Dihydrolipoamide acetyltransferase component of pyruvate dehydrogenase complex (CTHT_0009610) in Chaetomium thermophilum

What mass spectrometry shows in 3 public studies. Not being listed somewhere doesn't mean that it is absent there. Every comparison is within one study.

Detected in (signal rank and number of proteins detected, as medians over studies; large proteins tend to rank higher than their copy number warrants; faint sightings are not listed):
  mycelium | rank 190 of 3700 (1 study)
  cultured cells | rank 330 of 5000 (1 study)

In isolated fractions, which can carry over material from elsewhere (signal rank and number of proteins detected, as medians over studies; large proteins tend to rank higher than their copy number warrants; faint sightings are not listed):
  cultured cells, high-molecular-weight SEC fractions | rank 110 of 3000 (1 study)